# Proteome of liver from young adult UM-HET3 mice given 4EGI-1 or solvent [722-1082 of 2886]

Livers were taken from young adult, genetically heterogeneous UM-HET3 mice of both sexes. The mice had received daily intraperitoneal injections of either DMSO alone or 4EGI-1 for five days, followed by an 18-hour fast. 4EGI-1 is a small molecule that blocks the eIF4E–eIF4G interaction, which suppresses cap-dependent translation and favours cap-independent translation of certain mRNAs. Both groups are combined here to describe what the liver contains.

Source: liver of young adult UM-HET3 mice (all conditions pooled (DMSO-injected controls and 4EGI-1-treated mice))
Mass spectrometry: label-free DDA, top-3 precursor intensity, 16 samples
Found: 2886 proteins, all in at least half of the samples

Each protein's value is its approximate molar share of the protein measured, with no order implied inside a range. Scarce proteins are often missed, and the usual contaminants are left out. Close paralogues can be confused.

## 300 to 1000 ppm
1-acyl-sn-glycerol-3-phosphate acyltransferase beta (Agpat2) [Q8K3K7]; Aminoacyl tRNA synthase complex-interacting multifunctional protein 1 (Aimp1) [P31230]; Aldo-keto reductase family 1 member C13 (Akr1c13) [Q8VC28]; Aldo-keto reductase family 1, member C19 (Akr1c19) [G3X9Y6]; Annexin A4 (Anxa4) [P97429]; Annexin A6 (Anxa6) [P14824]; AP-1 complex subunit beta-1 (Ap1b1) [O35643]; Beta-2-glycoprotein 1 (Apoh) [Q01339]; Sodium/potassium-transporting ATPase subunit beta-1 (Atp1b1) [P14094]; 3'(2'),5'-bisphosphate nucleotidase 1 (Bpnt1) [Q9Z0S1]; Basigin (Bsg) [P18572].
Complement C3 (C3) [P01027]; T-complex protein 1 subunit delta (Cct4) [P80315]; T-complex protein 1 subunit zeta (Cct6a) [P80317]; T-complex protein 1 subunit eta (Cct7) [P80313]; Centromere protein V (Cenpv) [Q9CXS4]; Carboxylesterase 1C (Ces1c) [P23953]; Choline dehydrogenase, mitochondrial (Chdh) [Q8BJ64]; Cytochrome c oxidase subunit 6C (Cox6c) [Q9CPQ1]; Oxygen-dependent coproporphyrinogen-III oxidase, mitochondrial (Cpox) [P36552]; Cysteine sulfinic acid decarboxylase (Csad) [Q9DBE0]; Cystatin-B (Cstb) [Q62426].
Cytochrome P450 2C37 (Cyp2c37) [P56654]; Cytochrome P450 (Cyp2d22) [Q9JKY7]; DnaJ homolog subfamily A member 1 (Dnaja1) [P63037]; Aspartyl aminopeptidase (Dnpep) [Q9Z2W0]; EF-hand domain-containing protein D2 (Efhd2) [Q9D8Y0]; Eukaryotic translation initiation factor 2 subunit 1 (Eif2s1) [Q6ZWX6]; Eukaryotic translation initiation factor 3 subunit I (Eif3i) [Q9QZD9]; Endoplasmic reticulum membrane protein complex subunit 7 (Emc7) [Q9EP72]; Ectonucleoside triphosphate diphosphohydrolase 5 (Entpd5) [Q9WUZ9]; Endoplasmic reticulum resident protein 44 (Erp44) [Q9D1Q6]; Peptidyl-prolyl cis-trans isomerase FKBP1A (Fkbp1a) [P26883].
Peptidyl-prolyl cis-trans isomerase FKBP3 (Fkbp3) [Q62446]; Ferritin heavy chain (Fth1) [P09528]; Neutral alpha-glucosidase AB (Ganab) [Q8BHN3]; Glycerate kinase (Glyctk) [Q8QZY2]; Glutathione reductase, mitochondrial (Gsr) [P47791]; GDH/6PGL endoplasmic bifunctional protein (H6pd) [Q8CFX1]; Hepatoma-derived growth factor (Hdgf) [P51859]; Haloacid dehalogenase-like hydrolase domain-containing protein 3 (Hdhd3) [Q9CYW4]; 3-hydroxyisobutyryl-CoA hydrolase, mitochondrial (Hibch) [Q8QZS1]; Hydroxymethylglutaryl-CoA synthase, cytoplasmic (Hmgcs1) [Q8JZK9]; Heterogeneous nuclear ribonucleoprotein D0 (Hnrnpd) [Q60668].
Heterogeneous nuclear ribonucleoprotein F (Hnrnpf) [Q9Z2X1]; Haptoglobin (Hp) [Q61646]; 17-beta-hydroxysteroid dehydrogenase 13 (Hsd17b13) [Q8VCR2]; Putative hydroxypyruvate isomerase (Hyi) [Q8R1F5]; Isopentenyl-diphosphate Delta-isomerase 1 (Idi1) [P58044]; Kynurenine--oxoglutarate transaminase 1 (Kyat1) [Q8BTY1]; Kynureninase (Kynu) [Q9CXF0]; Galectin-1 (Lgals1) [P16045]; Lon protease homolog, mitochondrial (Lonp1) [Q8CGK3]; ADP-ribose glycohydrolase MACROD1 (Macrod1) [Q922B1]; MICOS complex subunit MIC13 (Micos13) [Q8R404].
Nucleolin (Ncl) [P09405]; NADH dehydrogenase [ubiquinone] 1 alpha subcomplex subunit 11 (Ndufa11) [Q9D8B4]; NADH dehydrogenase [ubiquinone] 1 alpha subcomplex subunit 12 (Ndufa12) [Q7TMF3]; Deaminated glutathione amidase (Nit1) [Q8VDK1]; 5'(3')-deoxyribonucleotidase, cytosolic type (Nt5c) [Q9JM14]; 2-oxoglutarate dehydrogenase complex component E1 (Ogdh) [Q60597]; Protein disulfide-isomerase A5 (Pdia5) [Q921X9]; 6-phosphogluconate dehydrogenase, decarboxylating (Pgd) [Q9DCD0]; Plasminogen (Plg) [P20918]; Pyridoxal phosphate homeostasis protein (Plpbp) [Q9Z2Y8]; Serum paraoxonase/lactonase 3 (Pon3) [Q62087].
Serine/threonine-protein phosphatase 2A 65 kDa regulatory subunit A alpha isoform (Ppp2r1a) [Q76MZ3]; Proteasome subunit alpha type-2 (Psma2) [P49722]; Proteasome subunit alpha type-7 (Psma7) [Q9Z2U0]; Proteasome subunit beta type-1 (Psmb1) [O09061]; Proteasome subunit beta type-2 (Psmb2) [Q9R1P3]; 26S proteasome non-ATPase regulatory subunit 14 (Psmd14) [O35593]; Ras-related protein Rab-14 (Rab14) [Q91V41]; Ras-related protein Rab-2A (Rab2a) [P53994]; Large ribosomal subunit protein eL20 (Rpl18a) [P62717]; Large ribosomal subunit protein eL38 (Rpl38) [Q9JJI8]; Serine--tRNA ligase, cytoplasmic (Sars1) [P26638].
Secernin-2 (Scrn2) [Q8VCA8]; Splicing factor, proline- and glutamine-rich (Sfpq) [Q8VIJ6]; Sigma non-opioid intracellular receptor 1 (Sigmar1) [O55242]; Serine/arginine-rich splicing factor 10 (Srsf10) [Q9R0U0]; Hsc70-interacting protein (St13) [Q99L47]; Dolichyl-diphosphooligosaccharide--protein glycosyltransferase subunit STT3A (Stt3a) [P46978]; Surfeit locus protein 1 (Surf1) [P09925]; TFG protein (Tfg) [Q9Z1A1]; Transmembrane protein 19 (Tmem19) [Q91W52]; Elongation factor Ts, mitochondrial (Tsfm) [Q9CZR8]; Thioredoxin, mitochondrial (Txn2) [P97493].
Vacuolar protein sorting-associated protein 4B (Vps4b) [P46467].

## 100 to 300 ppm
Bile salt export pump (Abcb11) [Q9QY30]; Acyl-CoA dehydrogenase family member 10 (Acad10) [Q8K370]; Short/branched chain specific acyl-CoA dehydrogenase, mitochondrial (Acadsb) [Q9DBL1]; Acyl-coenzyme A thioesterase 3 (Acot3) [Q9QYR7]; Low molecular weight phosphotyrosine protein phosphatase (Acp1) [Q9D358]; Lysophosphatidic acid phosphatase type 6 (Acp6) [Q8BP40]; Actin-related protein 2 (Actr2) [P61161]; Hydroxyacid-oxoacid transhydrogenase, mitochondrial (Adhfe1) [Q8R0N6]; Kynurenine formamidase (Afmid) [Q8K4H1]; Adenylate kinase 4, mitochondrial (Ak4) [Q9WUR9]; Aldehyde dehydrogenase family 16 member A1 (Aldh16a1) [Q571I9]; Aminomethyltransferase, mitochondrial (Amt) [Q8CFA2].
Aminopeptidase N (Anpep) [P97449]; AP-2 complex subunit alpha-2 (Ap2a2) [P17427]; AP-2 complex subunit beta (Ap2b1) [Q9DBG3]; AP-2 complex subunit mu (Ap2m1) [P84091]; Acylamino-acid-releasing enzyme (Apeh) [Q8R146]; Adipocyte plasma membrane-associated protein (Apmap) [Q9D7N9]; Aquaporin-1 (Aqp1) [Q02013]; Coatomer subunit delta (Arcn1) [Q5XJY5]; ADP-ribosylation factor 1 (Arf1) [P84078]; ADP-ribosylation factor 5 (Arf5) [P84084]; ADP-ribosylation factor 6 (Arf6) [P62331]; Actin-related protein 2/3 complex subunit 2 (Arpc2) [Q9CVB6].
Actin-related protein 2/3 complex subunit 3 (Arpc3) [Q9JM76]; Actin-related protein 2/3 complex subunit 5 (Arpc5) [Q9CPW4]; Outer mitochondrial transmembrane helix translocase (Atad1) [Q9D5T0]; Ubiquitin-like-conjugating enzyme ATG3 (Atg3) [Q9CPX6]; Atlastin-3 (Atl3) [Q91YH5]; Sarcoplasmic/endoplasmic reticulum calcium ATPase 2 (Atp2a2) [O55143]; V-type proton ATPase 16 kDa proteolipid subunit c (Atp6v0c) [P63082]; Gamma-butyrobetaine dioxygenase (Bbox1) [Q924Y0]; Carbonic anhydrase 1 (Ca1) [P13634]; Carbonic anhydrase 5A, mitochondrial (Ca5a) [P23589]; Calumenin (Calu) [O35887]; Adenylyl cyclase-associated protein 1 (Cap1) [P40124].
Caprin-1 (Caprin1) [Q60865]; F-actin-capping protein subunit alpha-2 (Capza2) [P47754]; F-actin-capping protein subunit beta (Capzb) [P47757]; 3-oxoacyl-[acyl-carrier-protein] reductase (Cbr4) [Q91VT4]; T-complex protein 1 subunit beta (Cct2) [P80314]; Leukocyte surface antigen CD47 (Cd47) [Q61735]; Cadherin-2 (Cdh2) [P15116]; Acylcarnitine hydrolase (Ces2c) [Q91WG0]; Cofilin-2 (Cfl2) [P45591]; MICOS complex subunit Mic19 (Chchd3) [Q9CRB9]; Mitochondrial intermembrane space import and assembly protein 40 (Chchd4) [Q8VEA4]; Cysteine and histidine-rich domain-containing protein 1 (Chordc1) [Q9D1P4].
Chloride intracellular channel protein 4 (Clic4) [Q9QYB1]; ATP-dependent clpX-like chaperone, mitochondrial (Clpx) [Q9JHS4]; Clathrin light chain A (Clta) [O08585]; Clathrin light chain B (Cltb) [Q6IRU5]; Citramalyl-CoA lyase, mitochondrial (Clybl) [Q8R4N0]; Cytosolic non-specific dipeptidase (Cndp2) [Q9D1A2]; Calponin-3 (Cnn3) [Q9DAW9]; Protein canopy homolog 2 (Cnpy2) [Q9QXT0]; Coatomer subunit alpha (Copa) [Q8CIE6]; COP9 signalosome complex subunit 2 (Cops2) [P61202]; Ubiquinone biosynthesis O-methyltransferase, mitochondrial (Coq3) [Q8BMS4]; Atypical kinase COQ8A, mitochondrial (Coq8a) [Q60936].
Coronin-1B (Coro1b) [Q9WUM3]; Cytochrome c oxidase subunit 7A2, mitochondrial (Cox7a2) [P48771]; Cytochrome c oxidase subunit 7A2-like, mitochondrial (Cox7a2l) [Q61387]; Catenin alpha-1 (Ctnna1) [P26231]; Catenin beta-1 (Ctnnb1) [Q02248]; Cathepsin D (Ctsd) [P18242]; Procathepsin L (Ctsl) [P06797]; Cytochrome P450 2A5 (Cyp2a5) [P20852]; Cytochrome P450 2B10 (Cyp2b10) [P12791]; Cytochrome P450, family 2, subfamily c, polypeptide 67 (Cyp2c67) [Q569X9]; Cytochrome P450 2C70 (Cyp2c70) [Q91W64]; Cytochrome P450 2J5 (Cyp2j5) [O54749].
Cytochrome P450 3A25 (Cyp3a25) [O09158]; Cytochrome P450 7B1 (Cyp7b1) [Q60991]; Aspartate--tRNA ligase, cytoplasmic (Dars1) [Q922B2]; DAZ-associated protein 1 (Dazap1) [Q9JII5]; Dihydrofolate reductase (Dhfr) [P00375]; DnaJ homolog subfamily A member 2 (Dnaja2) [Q9QYJ0]; Dipeptidyl peptidase 3 (Dpp3) [Q99KK7]; Dipeptidyl peptidase 4 (Dpp4) [P28843]; Enoyl-CoA hydratase domain-containing protein 2, mitochondrial (Echdc2) [Q3TLP5]; Epidermal growth factor receptor (Egfr) [Q01279]; EH domain-containing protein 3 (Ehd3) [Q9QXY6]; Eukaryotic translation initiation factor 3 subunit A (Eif3a) [P23116].
Eukaryotic translation initiation factor 3 subunit D (Eif3d) [O70194]; Eukaryotic translation initiation factor 3 subunit G (Eif3g) [Q9Z1D1]; Eukaryotic initiation factor 4A-II (Eif4a2) [P10630]; Eukaryotic translation initiation factor 4 gamma 1 (Eif4g1) [Q6NZJ6]; Elongin-B (Elob) [P62869]; Elongin-C (Eloc) [P83940]; Very long chain fatty acid elongase 2 (Elovl2) [Q9JLJ4]; Endoplasmic reticulum aminopeptidase 1 (Erap1) [Q9EQH2]; Endoplasmic reticulum resident protein 29 (Erp29) [P57759]; RNA-binding protein EWS (Ewsr1) [Q61545]; Ezrin (Ezr) [P26040]; Fatty acid-binding protein, adipocyte (Fabp4) [P04117].
Fatty acid-binding protein 5 (Fabp5) [Q05816]; Protein FAM136A (Fam136a) [Q9CR98]; rRNA 2'-O-methyltransferase fibrillarin (Fbl) [P35550]; Ferrochelatase, mitochondrial (Fech) [P22315]; Peptidyl-prolyl cis-trans isomerase FKBP8 (Fkbp8) [O35465]; Flavin-containing monooxygenase 3 (Fmo3) [P97501]; Fibronectin (Fn1) [P11276]; Ketosamine-3-kinase (Fn3krp) [Q8K274]; RNA-binding protein FUS (Fus) [P56959]; Phospholemman (Fxyd1) [Q9Z239]; Ras GTPase-activating protein-binding protein 1 (G3bp1) [P97855]; Ras GTPase-activating protein-binding protein 2 (G3bp2) [P97379].
Galactokinase (Galk1) [Q9R0N0]; Trifunctional purine biosynthetic protein adenosine-3 (Gart) [Q64737]; Hexokinase-4 (Gck) [P52792]; Guanine deaminase (Gda) [Q9R111]; Glycerol kinase (Gk) [Q64516]; Glycine dehydrogenase (decarboxylating), mitochondrial (Gldc) [Q91W43]; Glutaredoxin-related protein 5, mitochondrial (Glrx5) [Q80Y14]; Glutaminase liver isoform, mitochondrial (Gls2) [Q571F8]; Ganglioside GM2 activator (Gm2a) [Q60648]; Guanine nucleotide-binding protein G(I)/G(S)/G(T) subunit beta-2 (Gnb2) [P62880]; Glucosamine 6-phosphate N-acetyltransferase (Gnpnat1) [Q9JK38]; Golgi reassembly-stacking protein 1 (Gorasp1) [Q91X51].
Glycerol-3-phosphate dehydrogenase, mitochondrial (Gpd2) [Q64521]; Alanine aminotransferase 2 (Gpt2) [Q8BGT5]; Progranulin (Grn) [P28798]; Glutathione synthetase (Gss) [P51855]; Glutathione S-transferase theta-2 (Gstt2) [Q61133]; Glycogen [starch] synthase, liver (Gys2) [Q8VCB3]; High mobility group nucleosome-binding domain-containing protein 5 (Hmgn5) [Q9JL35]; Heme oxygenase 2 (Hmox2) [O70252]; Histamine N-methyltransferase (Hnmt) [Q91VF2]; Heterogeneous nuclear ribonucleoproteins C1/C2 (Hnrnpc) [Q9Z204]; Estradiol 17-beta-dehydrogenase 11 (Hsd17b11) [Q9EQ06]; 3 beta-hydroxysteroid dehydrogenase/Delta 5-->4-isomerase type 3 (Hsd3b3) [P26150].
NADPH-dependent 3-keto-steroid reductase Hsd3b5 (Hsd3b5) [Q61694]; 3 beta-hydroxysteroid dehydrogenase type 7 (Hsd3b7) [Q9EQC1]; Heat shock 70 kDa protein 4 (Hspa4) [Q61316]; Heat shock protein beta-8 (Hspb8) [Q9JK92]; Isoleucine--tRNA ligase, mitochondrial (Iars2) [Q8BIJ6]; Isocitrate dehydrogenase [NAD] subunit alpha, mitochondrial (Idh3a) [Q9D6R2]; Immunoglobulin heavy constant mu (Ighm) [P01872]; MICOS complex subunit Mic60 (Immt) [Q8CAQ8]; Iron-sulfur cluster assembly 2 homolog, mitochondrial (Isca2) [Q9DCB8]; Ubiquitin-like protein ISG15 (Isg15) [Q64339]; Isochorismatase domain-containing protein 1 (Isoc1) [Q91V64]; Iodotyrosine deiodinase 1 (Iyd) [Q9DCX8].
Serine beta-lactamase-like protein LACTB, mitochondrial (Lactb) [Q9EP89]; Endoribonuclease LACTB2 (Lactb2) [Q99KR3]; Lysosome-associated membrane glycoprotein 2 (Lamp2) [P17047]; Plastin-2 (Lcp1) [Q61233]; Mitochondrial proton/calcium exchanger protein (Letm1) [Q9Z2I0]; Phospholysine phosphohistidine inorganic pyrophosphate phosphatase (Lhpp) [Q9D7I5]; Vesicular integral-membrane protein VIP36 (Lman2) [Q9DBH5]; Prelamin-A/C (Lmna) [P48678]; Acyl-protein thioesterase 2 (Lypla2) [Q9WTL7]; Cation-dependent mannose-6-phosphate receptor (M6pr) [P24668]; Mesencephalic astrocyte-derived neurotrophic factor (Manf) [Q9CXI5]; Mitochondrial antiviral-signaling protein (Mavs) [Q8VCF0].
Methylmalonyl-CoA epimerase, mitochondrial (Mcee) [Q9D1I5]; Enoyl-[acyl-carrier-protein] reductase, mitochondrial (Mecr) [Q9DCS3]; Monoglyceride lipase (Mgll) [O35678]; Malonyl-CoA decarboxylase, mitochondrial (Mlycd) [Q99J39]; Small ribosomal subunit protein mS31 (Mrps31) [Q61733]; S-methyl-5'-thioadenosine phosphorylase (Mtap) [Q9CQ65]; NADH-ubiquinone oxidoreductase chain 5 (Mtnd5) [P03921]; Mevalonate kinase (Mvk) [Q9R008]; Unconventional myosin-Ic (Myo1c) [Q9WTI7]; NAD kinase 2, mitochondrial (Nadk2) [Q8C5H8]; Nicotinamide phosphoribosyltransferase (Nampt) [Q99KQ4]; Napsin-A (Napsa) [O09043].
N-acetyltransferase 8F1 (Nat8f1) [Q9JIZ0]; N-acetyltransferase family 8 member 2 (Nat8f2) [Q8CHQ9]; NADH dehydrogenase [ubiquinone] 1 alpha subcomplex subunit 13 (Ndufa13) [Q9ERS2]; NADH dehydrogenase [ubiquinone] 1 alpha subcomplex subunit 6 (Ndufa6) [Q9CQZ5]; NADH dehydrogenase [ubiquinone] 1 beta subcomplex subunit 3 (Ndufb3) [Q9CQZ6]; NADH dehydrogenase [ubiquinone] 1 beta subcomplex subunit 4 (Ndufb4) [Q9CQC7]; NADH dehydrogenase [ubiquinone] 1 beta subcomplex subunit 8, mitochondrial (Ndufb8) [Q9D6J5]; NADH dehydrogenase [ubiquinone] iron-sulfur protein 2, mitochondrial (Ndufs2) [Q91WD5]; NADH dehydrogenase [ubiquinone] iron-sulfur protein 3, mitochondrial (Ndufs3) [Q9DCT2]; NADH dehydrogenase [ubiquinone] iron-sulfur protein 5 (Ndufs5) [Q99LY9]; NADH dehydrogenase [ubiquinone] iron-sulfur protein 7, mitochondrial (Ndufs7) [Q9DC70]; NADH dehydrogenase [ubiquinone] iron-sulfur protein 8, mitochondrial (Ndufs8) [Q8K3J1].
Protein NipSnap homolog 3B (Nipsnap3b) [Q9CQE1]; BOS complex subunit NOMO1 (Nomo1) [Q6GQT9]; Nucleolar protein 58 (Nop58) [Q6DFW4]; Sterol-4-alpha-carboxylate 3-dehydrogenase, decarboxylating (Nsdhl) [Q9R1J0]; 5-oxoprolinase (Oplah) [Q8K010]; Polyadenylate-binding protein 1 (Pabpc1) [P29341]; Protein kinase C and casein kinase substrate in neurons protein 2 (Pacsin2) [Q9WVE8]; Poly(rC)-binding protein 2 (Pcbp2) [Q61990]; Protocadherin 1 (Pcdh1) [Q8CFX3]; Protein-L-isoaspartate(D-aspartate) O-methyltransferase (Pcmt1) [P23506]; Prenylcysteine oxidase 1 (Pcyox1) [Q9CQF9]; PDZ and LIM domain protein 1 (Pdlim1) [O70400].
Na(+)/H(+) exchange regulatory cofactor NHE-RF3 (Pdzk1) [Q9JIL4]; Phytanoyl-CoA dioxygenase domain-containing protein 1 (Phyhd1) [Q9DB26]; Presequence protease, mitochondrial (Pitrm1) [Q8K411]; Group XIIB secretory phospholipase A2-like protein (Pla2g12b) [Q99P27]; Plastin-3 (Pls3) [Q99K51]; Protein phosphatase 1 regulatory subunit 7 (Ppp1r7) [Q3UM45]; Proteasome subunit alpha type-3 (Psma3) [O70435]; Proteasome subunit beta type-3 (Psmb3) [Q9R1P1]; 26S proteasome regulatory subunit 7 (Psmc2) [P46471]; 26S proteasome regulatory subunit 6A (Psmc3) [O88685]; 26S proteasome regulatory subunit 6B (Psmc4) [P54775]; 26S proteasome regulatory subunit 8 (Psmc5) [P62196].
26S proteasome regulatory subunit 10B (Psmc6) [P62334]; 26S proteasome non-ATPase regulatory subunit 1 (Psmd1) [Q3TXS7]; 26S proteasome non-ATPase regulatory subunit 13 (Psmd13) [Q9WVJ2]; 26S proteasome non-ATPase regulatory subunit 4 (Psmd4) [O35226]; 26S proteasome non-ATPase regulatory subunit 7 (Psmd7) [P26516]; N-acetyltaurine hydrolase (Pter) [Q60866]; Prostaglandin reductase 2 (Ptgr2) [Q8VDQ1]; Prostaglandin reductase-3 (Ptgr3) [Q8BGC4]; Tyrosine-protein phosphatase non-receptor type 6 (Ptpn6) [P29351]; Pyrroline-5-carboxylate reductase 3 (Pycr3) [Q9DCC4]; Protein C19orf12 homolog (Q8WUR0); Ras-related protein Rab-5C (Rab5c) [P35278].
UV excision repair protein RAD23 homolog B (Rad23b) [P54728]; Ran-specific GTPase-activating protein (Ranbp1) [P34022]; Ras-related protein Rap-1A (Rap1a) [P62835]; Retinol dehydrogenase 16 (Rdh16) [O54909]; Regulator of microtubule dynamics protein 2 (Rmdn2) [Q8BSE0]; Ribonuclease 4 (Rnase4) [Q9JJH1]; Reactive oxygen species modulator 1 (Romo1) [P60603]; Small ribosomal subunit protein eS27-like (Rps27l) [Q6ZWY3]; RNA-splicing ligase RtcB homolog (Rtcb) [Q99LF4]; Small COPII coat GTPase SAR1A (Sar1a) [P36536]; Lysosome membrane protein 2 (Scarb2) [O35114]; Selenocysteine lyase (Scly) [Q9JLI6].
Protein SCO1 homolog, mitochondrial (Sco1) [Q5SUC9]; Stromal cell-derived factor 2-like protein 1 (Sdf2l1) [Q9ESP1]; Protein SEC13 homolog (Sec13) [Q9D1M0]; SEC24 homolog D, COPII coat complex component (Sec24d) [Q6NXL1]; Protein transport protein Sec61 subunit alpha isoform 1 (Sec61a1) [P61620]; Selenide, water dikinase 1 (Sephs1) [Q8BH69]; Septin-2 (Septin2) [P42208]; Antithrombin-III (Serpinc1) [P32261]; Protein SET (Set) [Q9EQU5]; Adapter Sh3bgrl (Sh3bgrl) [Q9JJU8]; Mitochondrial 2-oxoglutarate/malate carrier protein (Slc25a11) [Q9CR62]; Metal cation symporter ZIP14 (Slc39a14) [Q75N73].
Solute carrier organic anion transporter family member 1B2 (Slco1b2) [Q9JJL3]; Small nuclear ribonucleoprotein Sm D1 (Snrpd1) [P62315]; Sulfide:quinone oxidoreductase, mitochondrial (Sqor) [Q9R112]; Serine/arginine-rich splicing factor 1 (Srsf1) [Q6PDM2]; Serine/arginine-rich splicing factor 2 (Srsf2) [Q62093]; StAR-related lipid transfer protein 5 (Stard5) [Q9EPQ7]; Sulfotransferase 2A1 (Sult2a1) [P52843]; Surfeit locus protein 4 (Surf4) [Q64310]; Transaldolase (Taldo1) [Q93092]; Threonine--tRNA ligase 1, cytoplasmic (Tars1) [Q9D0R2]; T-complex protein 1 subunit alpha (Tcp1) [P11983]; Mitochondrial import inner membrane translocase subunit Tim8 A (Timm8a1) [Q9WVA2].
Transmembrane emp24 domain-containing protein 10 (Tmed10) [Q9D1D4]; Transmembrane emp24 domain-containing protein 2 (Tmed2) [Q9R0Q3]; Transmembrane emp24 domain-containing protein 7 (Tmed7) [D3YZZ5]; Transmembrane emp24 domain-containing protein 9 (Tmed9) [Q99KF1]; Transmembrane protein 14C (Tmem14c) [Q9CQN6]; Methyltransferase like 7A1 (Tmt1a) [Q8C6B0]; Tumor necrosis factor receptor type 1-associated DEATH domain protein (Tradd) [Q3U0V2]; Thioredoxin domain-containing protein 17 (Txndc17) [Q9CQM5]; Thioredoxin reductase 1, cytoplasmic (Txnrd1) [Q9JMH6]; Thioredoxin reductase 2, mitochondrial (Txnrd2) [Q9JLT4]; Splicing factor U2AF 65 kDa subunit (U2af2) [P26369]; UDP-glucose:glycoprotein glucosyltransferase 1 (Uggt1) [Q6P5E4].
UDP-glucuronosyltransferase 1A9 (Ugt1a9) [Q62452]; Beta-ureidopropionase (Upb1) [Q8VC97]; Uroporphyrinogen decarboxylase (Urod) [P70697]; Ubiquitin carboxyl-terminal hydrolase 5 (Usp5) [P56399]; WASH complex subunit 2 (Washc2) [Q6PGL7]; WD repeat-containing protein 1 (Wdr1) [O88342]; Xanthine dehydrogenase/oxidase (Xdh) [Q00519]; 14-3-3 protein gamma (Ywhag) [P61982].